Title: CHLRE_10g448850v5 – Calpain catalytic domain-containing protein in Chlamydomonas reinhardtii

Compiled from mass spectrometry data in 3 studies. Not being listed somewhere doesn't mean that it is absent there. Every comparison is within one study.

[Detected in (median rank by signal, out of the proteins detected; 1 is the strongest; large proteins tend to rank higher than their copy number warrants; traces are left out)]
- cultured cells — no. 6600 of 11000 (1 study)

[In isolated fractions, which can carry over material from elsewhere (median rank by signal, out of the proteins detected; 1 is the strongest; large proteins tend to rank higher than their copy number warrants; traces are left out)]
- cilia — no. 160 of 1100 (1 study)
- cultured cells, cilia — no. 220 of 820 (1 study)